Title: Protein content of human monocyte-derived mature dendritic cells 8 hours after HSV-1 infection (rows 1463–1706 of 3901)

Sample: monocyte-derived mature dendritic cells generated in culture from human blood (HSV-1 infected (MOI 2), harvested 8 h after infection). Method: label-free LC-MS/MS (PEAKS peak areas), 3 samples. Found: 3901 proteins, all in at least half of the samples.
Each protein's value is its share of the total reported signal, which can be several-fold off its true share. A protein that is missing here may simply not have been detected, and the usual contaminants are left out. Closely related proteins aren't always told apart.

Gene,Accession,Name,Organism,Abundance (ppm),Found in
SYPL1,Q16563,Synaptophysin-like protein 1,Homo sapiens,81,3/3
ISOC2,Q96AB3,Isochorismatase domain-containing protein 2,Homo sapiens,81,3/3
VPS16,Q9H269,Vacuolar protein sorting-associated protein 16 homolog,Homo sapiens,81,3/3
NAPRT,Q6XQN6,Nicotinate phosphoribosyltransferase,Homo sapiens,81,3/3
SF1,Q15637,Splicing factor 1,Homo sapiens,80,3/3
NCSTN,Q92542,Nicastrin,Homo sapiens,80,3/3
IER3IP1,Q9Y5U9,Immediate early response 3-interacting protein 1,Homo sapiens,80,3/3
SSRP1,Q08945,FACT complex subunit SSRP1,Homo sapiens,80,3/3
MBNL1,H7C4T5,Muscleblind-like protein 1,Homo sapiens,80,3/3
PEX11B,O96011,Peroxisomal membrane protein 11B,Homo sapiens,80,2/3
IRF5,Q13568,Interferon regulatory factor 5,Homo sapiens,80,3/3
PLD3,Q8IV08,5'-3' exonuclease PLD3,Homo sapiens,80,3/3
PVR,A0A0A0MSA9,Poliovirus receptor,Homo sapiens,80,3/3
SEC23B,Q15437,Protein transport protein Sec23B,Homo sapiens,79,3/3
VBP1,P61758,Prefoldin subunit 3,Homo sapiens,79,3/3
IDI1,Q13907,Isopentenyl-diphosphate Delta-isomerase 1,Homo sapiens,79,3/3
NUFIP2,Q7Z417,FMR1-interacting protein NUFIP2,Homo sapiens,79,3/3
FAM162A,F8W7Q4,Protein FAM162A,Homo sapiens,79,3/3
SEPHS1,P49903,"Selenide, water dikinase 1",Homo sapiens,79,3/3
GCLC,P48506,Glutamate--cysteine ligase catalytic subunit,Homo sapiens,79,3/3
APPL1,Q9UKG1,DCC-interacting protein 13-alpha,Homo sapiens,79,3/3
ACADM,P11310,"Medium-chain specific acyl-CoA dehydrogenase, mitochondrial",Homo sapiens,79,3/3
MOSPD2,Q8NHP6,Motile sperm domain-containing protein 2,Homo sapiens,78,3/3
SH3GL1,Q99961,Endophilin-A2,Homo sapiens,78,3/3
UBQLN1,Q9UMX0,Ubiquilin-1,Homo sapiens,78,3/3
MYO1C,F5H6E2,Unconventional myosin-Ic,Homo sapiens,78,3/3
ASCC3,Q8N3C0,Activating signal cointegrator 1 complex subunit 3,Homo sapiens,78,3/3
EIF4B,P23588,Eukaryotic translation initiation factor 4B,Homo sapiens,78,3/3
DLGAP4,Q9Y2H0,Disks large-associated protein 4,Homo sapiens,78,3/3
NCLN,Q969V3,BOS complex subunit NCLN,Homo sapiens,78,3/3
GOLGA5,Q8TBA6,Golgin subfamily A member 5,Homo sapiens,78,3/3
GRIPAP1,A0A087WT45,GRIP1-associated protein 1,Homo sapiens,78,3/3
STOML2,A0A087WYB4,Stomatin-like protein 2 mitochondrial,Homo sapiens,77,3/3
CYB5R1,Q9UHQ9,NADH-cytochrome b5 reductase 1,Homo sapiens,77,3/3
RPS27L,Q71UM5,Ribosomal protein eS27-like,Homo sapiens,77,3/3
DYNC1LI1,Q9Y6G9,Cytoplasmic dynein 1 light intermediate chain 1,Homo sapiens,77,3/3
RAD23A,P54725,UV excision repair protein RAD23 homolog A,Homo sapiens,77,3/3
DCK,P27707,Deoxycytidine kinase,Homo sapiens,77,3/3
SLK,Q9H2G2,STE20-like serine/threonine-protein kinase,Homo sapiens,77,3/3
MAGOH,P61326,Protein mago nashi homolog,Homo sapiens,77,3/3
SURF4,O15260,Surfeit locus protein 4,Homo sapiens,76,3/3
SACM1L,Q9NTJ5,Phosphatidylinositol-3-phosphatase SAC1,Homo sapiens,76,3/3
NOMO3,P69849,BOS complex subunit NOMO3,Homo sapiens,76,3/3
SRRM2,Q9UQ35,Serine/arginine repetitive matrix protein 2,Homo sapiens,76,3/3
ABCF1,Q8NE71,ATP-binding cassette sub-family F member 1,Homo sapiens,76,3/3
PDXDC1,Q6P996,Pyridoxal-dependent decarboxylase domain-containing protein 1,Homo sapiens,76,3/3
PEX19,P40855,Peroxisomal biogenesis factor 19,Homo sapiens,76,3/3
EMC1,Q8N766,ER membrane protein complex subunit 1,Homo sapiens,76,3/3
NUP133,Q8WUM0,Nuclear pore complex protein Nup133,Homo sapiens,76,3/3
NDE1,Q9NXR1,Nuclear distribution protein nudE homolog 1,Homo sapiens,76,3/3
RDX,P35241,Radixin,Homo sapiens,76,3/3
TSFM,P43897,"Elongation factor Ts, mitochondrial",Homo sapiens,76,3/3
CTNNA1,G3XAM7,Catenin (Cadherin-associated protein) alpha 1 102kDa isoform CRA_a,Homo sapiens,75,3/3
GBE1,E9PGM4,1 4-alpha-glucan-branching enzyme,Homo sapiens,75,3/3
PGM1,P36871,Phosphoglucomutase-1,Homo sapiens,75,3/3
GAK,O14976,Cyclin-G-associated kinase,Homo sapiens,75,3/3
ATP11A,P98196,Phospholipid-transporting ATPase IH,Homo sapiens,75,3/3
SDF2L1,Q9HCN8,Stromal cell-derived factor 2-like protein 1,Homo sapiens,75,3/3
MYO1E,Q12965,Unconventional myosin-Ie,Homo sapiens,75,3/3
FAM98B,Q52LJ0,Protein FAM98B,Homo sapiens,75,3/3
AKAP12,Q02952,A-kinase anchor protein 12,Homo sapiens,75,3/3
KYAT3,Q6YP21,Kynurenine--oxoglutarate transaminase 3,Homo sapiens,74,3/3
TMEM109,Q9BVC6,Voltage-gated monoatomic cation channel TMEM109,Homo sapiens,74,3/3
RPA3,P35244,Replication protein A 14 kDa subunit,Homo sapiens,74,3/3
ENO3,P13929,Beta-enolase,Homo sapiens,74,3/3
OSBPL8,Q9BZF1,Oxysterol-binding protein-related protein 8,Homo sapiens,74,3/3
EDC4,Q6P2E9,Enhancer of mRNA-decapping protein 4,Homo sapiens,74,3/3
WDR26,Q9H7D7,WD repeat-containing protein 26,Homo sapiens,74,3/3
QDPR,P09417,Dihydropteridine reductase,Homo sapiens,74,3/3
ALAD,P13716,Delta-aminolevulinic acid dehydratase,Homo sapiens,74,3/3
PPP4R3A,Q6IN85,Serine/threonine-protein phosphatase 4 regulatory subunit 3A,Homo sapiens,74,3/3
PRPF40A,O75400,Pre-mRNA-processing factor 40 homolog A,Homo sapiens,74,3/3
PPM1B,O75688,Protein phosphatase 1B,Homo sapiens,74,3/3
SRPRA,P08240,Signal recognition particle receptor subunit alpha,Homo sapiens,73,3/3
MEMO1,Q9Y316,Protein MEMO1,Homo sapiens,73,3/3
ZNF598,Q86UK7,E3 ubiquitin-protein ligase ZNF598,Homo sapiens,73,3/3
TAX1BP3,O14907,Tax1-binding protein 3,Homo sapiens,73,3/3
CPOX,P36551,"Oxygen-dependent coproporphyrinogen-III oxidase, mitochondrial",Homo sapiens,73,3/3
EHBP1L1,Q8N3D4,EH domain-binding protein 1-like protein 1,Homo sapiens,73,3/3
SPPL2A,Q8TCT8,Signal peptide peptidase-like 2A,Homo sapiens,73,3/3
TBC1D5,Q92609,TBC1 domain family member 5,Homo sapiens,73,3/3
UROD,P06132,Uroporphyrinogen decarboxylase,Homo sapiens,73,3/3
LAD1,O00515,Ladinin-1,Homo sapiens,73,3/3
ACOX3,O15254,Peroxisomal acyl-coenzyme A oxidase 3,Homo sapiens,73,3/3
NAGA,P17050,Alpha-N-acetylgalactosaminidase,Homo sapiens,73,3/3
DNAJA2,O60884,DnaJ homolog subfamily A member 2,Homo sapiens,73,3/3
GMPPA,Q96IJ6,Mannose-1-phosphate guanylyltransferase regulatory subunit alpha,Homo sapiens,73,3/3
TAP2,X5CMH5,Antigen peptide transporter 2,Homo sapiens,73,3/3
RUVBL2,Q9Y230,RuvB-like 2,Homo sapiens,73,3/3
UL56,P10240,Protein UL56,Human herpesvirus 1,73,3/3
RHEB,Q15382,GTP-binding protein Rheb,Homo sapiens,72,3/3
HCN2,Q9UL51,Potassium/sodium hyperpolarization-activated cyclic nucleotide-gated channel 2,Homo sapiens,72,3/3
SAMD9L,Q8IVG5,Sterile alpha motif domain-containing protein 9-like,Homo sapiens,72,3/3
OGT,O15294,UDP-N-acetylglucosamine--peptide N-acetylglucosaminyltransferase 110 kDa subunit,Homo sapiens,72,3/3
DNAJC13,O75165,DnaJ homolog subfamily C member 13,Homo sapiens,72,3/3
CLCN7,P51798,H(+)/Cl(-) exchange transporter 7,Homo sapiens,72,3/3
PPID,Q08752,Peptidyl-prolyl cis-trans isomerase D,Homo sapiens,72,3/3
TXNDC12,O95881,Thioredoxin domain-containing protein 12,Homo sapiens,72,3/3
US3,P04413,Serine/threonine-protein kinase US3,Human herpesvirus 1,72,3/3
SSR3,C9JA28,Translocon-associated protein subunit gamma,Homo sapiens,71,3/3
DNAJC7,Q99615,DnaJ homolog subfamily C member 7,Homo sapiens,71,3/3
SLC35A4,L0R6Q1,SLC35A4 upstream open reading frame protein,Homo sapiens,71,3/3
RPL9,P32969,Large ribosomal subunit protein uL6,Homo sapiens,71,3/3
USP15,Q9Y4E8,Ubiquitin carboxyl-terminal hydrolase 15,Homo sapiens,71,3/3
GNE,Q9Y223,Bifunctional UDP-N-acetylglucosamine 2-epimerase/N-acetylmannosamine kinase,Homo sapiens,71,3/3
KIF13B,Q9NQT8,Kinesin-like protein KIF13B,Homo sapiens,71,3/3
PRRC1,Q96M27,Protein PRRC1,Homo sapiens,71,3/3
SNX11,Q9Y5W9,Sorting nexin-11,Homo sapiens,71,3/3
UAP1L1,Q3KQV9,UDP-N-acetylhexosamine pyrophosphorylase-like protein 1,Homo sapiens,71,3/3
ARHGAP10,A1A4S6,Rho GTPase-activating protein 10,Homo sapiens,71,3/3
MTHFD1,P11586,"C-1-tetrahydrofolate synthase, cytoplasmic",Homo sapiens,70,3/3
SUPT16H,Q9Y5B9,FACT complex subunit SPT16,Homo sapiens,70,3/3
DNAJC3,Q13217,DnaJ homolog subfamily C member 3,Homo sapiens,70,3/3
PFDN4,Q9NQP4,Prefoldin subunit 4,Homo sapiens,70,3/3
SELENOF,A0A087X1G7,Selenoprotein F,Homo sapiens,70,3/3
DIABLO,Q9NR28,Diablo IAP-binding mitochondrial protein,Homo sapiens,70,3/3
ZCCHC8,Q6NZY4,Zinc finger CCHC domain-containing protein 8,Homo sapiens,70,3/3
LPCAT1,Q8NF37,Lysophosphatidylcholine acyltransferase 1,Homo sapiens,70,3/3
FARSA,Q9Y285,Phenylalanine--tRNA ligase alpha subunit,Homo sapiens,70,3/3
TAF15,Q92804,TATA-binding protein-associated factor 2N,Homo sapiens,70,3/3
PFDN6,O15212,Prefoldin subunit 6,Homo sapiens,70,3/3
MTCH2,Q9Y6C9,Mitochondrial carrier homolog 2,Homo sapiens,70,3/3
CASP1,G3V169,Caspase,Homo sapiens,70,3/3
CNOT1,A5YKK6,CCR4-NOT transcription complex subunit 1,Homo sapiens,70,3/3
RANBP2,P49792,E3 SUMO-protein ligase RanBP2,Homo sapiens,70,3/3
NDUFV2,P19404,"NADH dehydrogenase [ubiquinone] flavoprotein 2, mitochondrial",Homo sapiens,69,3/3
PRPS1L1,P21108,Ribose-phosphate pyrophosphokinase 3,Homo sapiens,69,3/3
NIPSNAP3A,Q9UFN0,Protein NipSnap homolog 3A,Homo sapiens,69,3/3
MFN2,O95140,Mitofusin-2,Homo sapiens,69,3/3
A0A0B4J2A0,A0A0B4J2A0,Sedoheptulokinase,Homo sapiens,69,3/3
SF3B6,Q9Y3B4,Splicing factor 3B subunit 6,Homo sapiens,69,3/3
CAD,F8VPD4,CAD protein,Homo sapiens,69,3/3
USP8,P40818,Ubiquitin carboxyl-terminal hydrolase 8,Homo sapiens,69,3/3
ABHD12,Q8N2K0,Lysophosphatidylserine lipase ABHD12,Homo sapiens,68,3/3
HCFC1,P51610,Host cell factor 1,Homo sapiens,68,3/3
PMPCA,Q10713,Mitochondrial-processing peptidase subunit alpha,Homo sapiens,67,3/3
SELENOT,A0A087WVA1,Selenoprotein T,Homo sapiens,67,3/3
H1-0,P07305,Histone H1.0,Homo sapiens,67,3/3
DHRS9,Q9BPW9,Dehydrogenase/reductase SDR family member 9,Homo sapiens,67,3/3
CCR7,J3KSS9,C-C chemokine receptor type 7,Homo sapiens,67,3/3
PSME3,P61289,Proteasome activator complex subunit 3,Homo sapiens,67,3/3
ADISSP,Q9GZN8,Adipose-secreted signaling protein,Homo sapiens,67,3/3
PBDC1,Q9BVG4,Protein PBDC1,Homo sapiens,67,3/3
POLR2H,C9JLU1,DNA-directed RNA polymerases I II and III subunit RPABC3,Homo sapiens,67,3/3
NPTN,Q9Y639,Neuroplastin,Homo sapiens,66,3/3
SKIC8,Q9GZS3,Superkiller complex protein 8,Homo sapiens,66,3/3
NDUFS5,O43920,NADH dehydrogenase [ubiquinone] iron-sulfur protein 5,Homo sapiens,66,3/3
DDHD2,O94830,Triacylglycerol hydrolase DDHD2,Homo sapiens,66,2/3
TPMT,P51580,Thiopurine S-methyltransferase,Homo sapiens,66,3/3
AP3M1,Q9Y2T2,AP-3 complex subunit mu-1,Homo sapiens,66,3/3
APOL2,J3KQL8,Apolipoprotein L2,Homo sapiens,66,3/3
NUB1,H3BM14,NEDD8 ultimate buster 1,Homo sapiens,66,3/3
RP1,A0A1B0GUH0,Oxygen-regulated protein 1,Homo sapiens,66,3/3
ANKRD44,Q8N8A2,Serine/threonine-protein phosphatase 6 regulatory ankyrin repeat subunit B,Homo sapiens,66,3/3
SNX27,Q96L92,Sorting nexin-27,Homo sapiens,66,3/3
EDF1,O60869,Endothelial differentiation-related factor 1,Homo sapiens,66,3/3
WDFY1,Q8IWB7,WD repeat and FYVE domain-containing protein 1,Homo sapiens,66,3/3
CYP2S1,Q96SQ9,Cytochrome P450 2S1,Homo sapiens,65,3/3
NAA10,P41227,N-alpha-acetyltransferase 10,Homo sapiens,65,3/3
RELB,Q01201,Transcription factor RelB,Homo sapiens,65,3/3
TOP1,P11387,DNA topoisomerase 1,Homo sapiens,65,3/3
SNAP23,O00161,Synaptosomal-associated protein 23,Homo sapiens,65,3/3
TRX1,P32888,Triplex capsid protein 1,Human herpesvirus 1,65,3/3
SCCPDH,Q8NBX0,Saccharopine dehydrogenase-like oxidoreductase,Homo sapiens,65,3/3
HAGH,Q16775,"Hydroxyacylglutathione hydrolase, mitochondrial",Homo sapiens,65,3/3
PEDS1-UBE2V1,I3L0A0,HCG2044781,Homo sapiens,65,3/3
EIF3H,O15372,Eukaryotic translation initiation factor 3 subunit H,Homo sapiens,65,3/3
PECAM1,P16284,Platelet endothelial cell adhesion molecule,Homo sapiens,65,3/3
DCUN1D1,Q96GG9,DCN1-like protein 1,Homo sapiens,65,3/3
COPS4,Q9BT78,COP9 signalosome complex subunit 4,Homo sapiens,64,3/3
TRAPPC3,O43617,Trafficking protein particle complex subunit 3,Homo sapiens,64,3/3
CARS,B4DKY1,Cysteine--tRNA ligase cytoplasmic,Homo sapiens,64,3/3
SMC3,Q9UQE7,Structural maintenance of chromosomes protein 3,Homo sapiens,64,3/3
MYH6,P13533,Myosin-6,Homo sapiens,64,3/3
CMTM6,Q9NX76,CKLF-like MARVEL transmembrane domain-containing protein 6,Homo sapiens,64,3/3
PRKCB,P05771,Protein kinase C beta type,Homo sapiens,64,3/3
CIRBP,Q14011,Cold-inducible RNA-binding protein,Homo sapiens,64,3/3
RBM39,Q14498,RNA-binding protein 39,Homo sapiens,64,3/3
PCYT1A,P49585,Choline-phosphate cytidylyltransferase A,Homo sapiens,64,3/3
ALDH4A1,P30038,"Delta-1-pyrroline-5-carboxylate dehydrogenase, mitochondrial",Homo sapiens,64,3/3
PDAP1,Q13442,28 kDa heat- and acid-stable phosphoprotein,Homo sapiens,63,3/3
SRSF4,A0A0D9SEM4,Serine/arginine-rich-splicing factor 4,Homo sapiens,63,3/3
PRPS2,P11908,Ribose-phosphate pyrophosphokinase 2,Homo sapiens,63,3/3
DPM1,Q5QPK2,Dolichol-phosphate mannosyltransferase subunit 1,Homo sapiens,63,3/3
ILVBL,A1L0T0,2-hydroxyacyl-CoA lyase 2,Homo sapiens,63,3/3
PLOD3,O60568,Multifunctional procollagen lysine hydroxylase and glycosyltransferase LH3,Homo sapiens,63,3/3
HMGB3,E9PES6,High mobility group protein B3,Homo sapiens,63,3/3
NDUFA8,P51970,NADH dehydrogenase [ubiquinone] 1 alpha subcomplex subunit 8,Homo sapiens,63,3/3
PDE12,Q6L8Q7,"2',5'-phosphodiesterase 12",Homo sapiens,63,3/3
GTPBP1,O00178,GTP-binding protein 1,Homo sapiens,63,3/3
TOR1AIP2,Q8NFQ8,Torsin-1A-interacting protein 2,Homo sapiens,63,3/3
TM9SF4,A0A0C4DFM1,Transmembrane 9 superfamily member,Homo sapiens,63,3/3
PTPN12,Q05209,Tyrosine-protein phosphatase non-receptor type 12,Homo sapiens,63,3/3
TMCC3,G3V207,Transmembrane and coiled-coil domain family 3 isoform CRA_c,Homo sapiens,63,3/3
HEXB,P07686,Beta-hexosaminidase subunit beta,Homo sapiens,63,3/3
PPP5C,H0YDU8,Serine/threonine-protein phosphatase,Homo sapiens,63,3/3
PPP6R1,Q9UPN7,Serine/threonine-protein phosphatase 6 regulatory subunit 1,Homo sapiens,63,3/3
CIAPIN1,Q6FI81,Anamorsin,Homo sapiens,62,3/3
ANO6,Q4KMQ2,Anoctamin-6,Homo sapiens,62,3/3
NAP1L1,F5H4R6,Nucleosome assembly protein 1-like 1,Homo sapiens,62,3/3
ACTR10,Q9NZ32,Actin-related protein 10,Homo sapiens,62,3/3
SAE1,Q9UBE0,SUMO-activating enzyme subunit 1,Homo sapiens,62,3/3
SRPRB,Q9Y5M8,Signal recognition particle receptor subunit beta,Homo sapiens,62,3/3
CCL22,O00626,C-C motif chemokine 22,Homo sapiens,62,3/3
SLC39A11,Q8N1S5,Zinc transporter ZIP11,Homo sapiens,62,3/3
MAPK14,Q16539,Mitogen-activated protein kinase 14,Homo sapiens,62,3/3
SNRNP40,Q96DI7,U5 small nuclear ribonucleoprotein 40 kDa protein,Homo sapiens,62,3/3
PGRMC2,O15173,Membrane-associated progesterone receptor component 2,Homo sapiens,62,3/3
DOCK8,Q8NF50,Dedicator of cytokinesis protein 8,Homo sapiens,62,3/3
PREB,Q9HCU5,Guanine nucleotide-exchange factor SEC12,Homo sapiens,62,3/3
PSMD4,P55036,26S proteasome non-ATPase regulatory subunit 4,Homo sapiens,62,3/3
LYN,P07948,Tyrosine-protein kinase Lyn,Homo sapiens,62,3/3
ECHDC1,Q9NTX5,Ethylmalonyl-CoA decarboxylase,Homo sapiens,62,3/3
PTPN11,Q06124,Tyrosine-protein phosphatase non-receptor type 11,Homo sapiens,61,3/3
PKN1,Q16512,Serine/threonine-protein kinase N1,Homo sapiens,61,3/3
FNTA,P49354,Protein farnesyltransferase/geranylgeranyltransferase type-1 subunit alpha,Homo sapiens,61,3/3
NCBP1,Q09161,Nuclear cap-binding protein subunit 1,Homo sapiens,61,3/3
PNPO,Q9NVS9,Pyridoxine-5'-phosphate oxidase,Homo sapiens,61,3/3
PPP2R1B,P30154,Serine/threonine-protein phosphatase 2A 65 kDa regulatory subunit A beta isoform,Homo sapiens,61,3/3
GLA,P06280,Alpha-galactosidase A,Homo sapiens,61,3/3
TKFC,Q3LXA3,Triokinase/FMN cyclase,Homo sapiens,61,3/3
MSMO1,Q15800,Methylsterol monooxygenase 1,Homo sapiens,61,3/3
TCERG1,O14776,Transcription elongation regulator 1,Homo sapiens,61,3/3
PTK2B,Q14289,Protein-tyrosine kinase 2-beta,Homo sapiens,61,3/3
NMI,Q13287,N-myc-interactor,Homo sapiens,61,3/3
ATG7,O95352,Ubiquitin-like modifier-activating enzyme ATG7,Homo sapiens,61,3/3
GSDMD,G3V1A6,Gasdermin domain containing 1 isoform CRA_d,Homo sapiens,61,3/3
SF3A2,Q15428,Splicing factor 3A subunit 2,Homo sapiens,61,3/3
KPNA1,P52294,Importin subunit alpha-5,Homo sapiens,60,3/3
TMX3,Q96JJ7,Protein disulfide-isomerase TMX3,Homo sapiens,60,3/3
SPAG9,O60271,C-Jun-amino-terminal kinase-interacting protein 4,Homo sapiens,60,3/3
TBL2,E9PF19,Transducin beta-like protein 2,Homo sapiens,60,3/3
SART3,Q15020,"Spliceosome associated factor 3, U4/U6 recycling protein",Homo sapiens,60,3/3
EEF1E1,O43324,Eukaryotic translation elongation factor 1 epsilon-1,Homo sapiens,60,3/3
TAOK3,Q9H2K8,Serine/threonine-protein kinase TAO3,Homo sapiens,60,3/3
MAPKAPK3,Q16644,MAP kinase-activated protein kinase 3,Homo sapiens,60,3/3
IAH1,Q2TAA2,Isoamyl acetate-hydrolyzing esterase 1 homolog,Homo sapiens,60,3/3
RAB13,P51153,Ras-related protein Rab-13,Homo sapiens,60,3/3
SLIRP,G3V2S9,SRA stem-loop-interacting RNA-binding protein mitochondrial,Homo sapiens,59,3/3
VPS4A,Q9UN37,Vacuolar protein sorting-associated protein 4A,Homo sapiens,59,3/3
GIT1,Q9Y2X7,ARF GTPase-activating protein GIT1,Homo sapiens,59,3/3
CDC5L,Q99459,Cell division cycle 5-like protein,Homo sapiens,59,3/3
UL30,P04293,DNA polymerase catalytic subunit,Human herpesvirus 1,59,3/3
CNBP,P62633,CCHC-type zinc finger nucleic acid binding protein,Homo sapiens,59,3/3